**Cryptococcus neoformans CNAG_04443 – Dienelactone hydrolase domain-containing protein**

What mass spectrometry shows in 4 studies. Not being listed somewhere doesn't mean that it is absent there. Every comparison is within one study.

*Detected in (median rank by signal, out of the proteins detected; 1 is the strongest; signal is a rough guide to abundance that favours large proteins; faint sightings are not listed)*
- cultured cells [rank 370 of 2700 (3 studies, 200 to 430)]

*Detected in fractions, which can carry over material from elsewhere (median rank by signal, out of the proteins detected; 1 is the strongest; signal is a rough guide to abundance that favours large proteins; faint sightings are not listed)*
- cultured cells, cytoplasm [rank 160 of 820 (1 study)]

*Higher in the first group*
- DMEM at 37°C and 5% CO2 vs YPD at 30°C, wild type [Cryptococcus neoformans KN99 cells]: 2.7-fold (n=4)